== TG 20:5_38:6 ==

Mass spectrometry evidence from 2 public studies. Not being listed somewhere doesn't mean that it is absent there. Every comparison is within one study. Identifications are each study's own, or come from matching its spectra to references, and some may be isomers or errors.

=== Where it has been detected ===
- liver (Mus musculus)  1 study
- liver tumor (Mus musculus)  1 study

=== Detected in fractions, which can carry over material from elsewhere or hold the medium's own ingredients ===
- SH-SY5Y cells, endolysosomes (Homo sapiens)  1 study

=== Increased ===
- liver of adult male C57BL/6N mice; high fat diet vs control diet, both PBS injected: 7.4-fold (n=4)